== NADH dehydrogenase (NP_001038019.1), Sus scrofa ==

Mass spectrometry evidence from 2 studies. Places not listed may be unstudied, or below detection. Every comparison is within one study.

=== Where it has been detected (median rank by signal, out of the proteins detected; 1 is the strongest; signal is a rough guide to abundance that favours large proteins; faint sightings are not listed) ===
heart — #640 of 1300 (2 studies, 550 to 740)
skeletal muscle (thigh) — #940 of 1700 (1 study)
skeletal muscle (upper arm) — #920 of 1600 (1 study)